# MYH11 MYH11 protein in Bos taurus [A6QLN6]

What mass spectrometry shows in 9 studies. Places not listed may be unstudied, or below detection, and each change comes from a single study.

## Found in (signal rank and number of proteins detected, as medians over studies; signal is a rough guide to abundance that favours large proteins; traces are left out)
rumen epithelium	rank 37 of 3000 (1 study)
kidney	rank 110 of 5200 (1 study)
granulosa cells	rank 110 of 4100 (1 study)
arcuate nucleus	rank 130 of 4300 (1 study)
cerebral cortex	rank 340 of 1200 (1 study)
corpus luteum	rank 610 of 1700 (1 study)
testis	rank 1300 of 4400 (1 study)
myoblasts	rank 3300 of 4800 (1 study)

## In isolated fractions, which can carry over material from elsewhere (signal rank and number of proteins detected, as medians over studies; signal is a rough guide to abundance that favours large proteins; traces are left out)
oviduct, decellularized extracellular matrix	rank 48 of 2500 (1 study)
ovarian cortex, decellularized extracellular matrix	rank 79 of 1900 (1 study)
ovarian medulla, decellularized extracellular matrix	rank 94 of 2200 (1 study)
endometrium, decellularized extracellular matrix	rank 260 of 1900 (1 study)

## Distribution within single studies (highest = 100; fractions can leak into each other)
oviduct decellularized extracellular matrix 100, ovarian cortex decellularized extracellular matrix 59, ovarian medulla decellularized extracellular matrix 53, endometrium decellularized extracellular matrix 10

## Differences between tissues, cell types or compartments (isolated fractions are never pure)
endometrium vs oviduct, in Bos taurus decellularized extracellular matrix: 9.1-fold lower (n=10)